**speC – Constitutive ornithine decarboxylase in Escherichia coli**

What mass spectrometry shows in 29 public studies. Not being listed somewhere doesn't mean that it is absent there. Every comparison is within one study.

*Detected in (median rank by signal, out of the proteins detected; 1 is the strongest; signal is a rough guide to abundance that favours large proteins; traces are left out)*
  biofilm; no. 1100 of 2400 (1 study)
  cultured cells (Escherichia coli with Escherichia virus T7); no. 1200 of 2700 (1 study)
  cultured cells; no. 1200 of 2100 (24 studies, middle half 830 to 1300)
  cultured cells (Escherichia coli with Escherichia phage hildybeyeler); no. 1600 of 2400 (1 study)

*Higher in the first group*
  Escherichia coli ATCC 25922 grown to early stationary phase in Mueller-Hinton broth | nitroxoline-resistant mutant M7 vs wild type | 4.7x (n=4)
  Escherichia coli K-12 MG1655 cultures | lon E240K suppressor vs rnpA49 parent, both at 40 C | 1.5x (n=2)
  Escherichia coli K-12 MG1655 cultures | 5x rnpA49 amplification vs rnpA49 parent, both at 40 C | 1.8x (n=2)

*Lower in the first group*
  Escherichia coli K-12 cells | editing-deficient IleRS vs wild-type IleRS, both with clpB deletion and valine added | 1.5x (n=4)
  Escherichia coli K-12 cells | valine added vs no addition, editing-deficient IleRS with clpB deletion | 1.6x (n=4)
  Escherichia coli K-12 cells | norvaline added vs no addition, editing-deficient IleRS with clpB deletion | 2.2x (n=4)
  Escherichia coli K-12 cells | valine added vs no addition, editing-deficient IleRS | 1.6x (n=4)
  Escherichia coli K-12 cells | norvaline added vs no addition, editing-deficient IleRS | 2.6x (n=4)
  Escherichia coli clinical strain B36 cells | human serum vs RPMI medium, 2 h | 1.9x (n=6)
  Escherichia coli K-12 DH5α cells grown in M9LB medium | exponential phase vs lag phase | 1.4x (n=3)
  Escherichia coli K-12 MG1655 cells grown in Gutnick minimal medium and nitrogen-starved for 24 h | sdsR deletion vs wild type | 1.8x (n=3)
  Escherichia coli BW25113 cells grown in M9 minimal medium | glucose plus casamino acids vs glucose only, wild type | 1.6x (n=3)
  Escherichia coli BW25113 cells grown in M9 minimal medium | glucose plus casamino acids vs glucose only, argR deletion | 1.6x (n=3)
  Escherichia coli cells grown in M9 minimal medium | strain LY177 vs strain BW25113, both in glucose | 1.5x (n=3)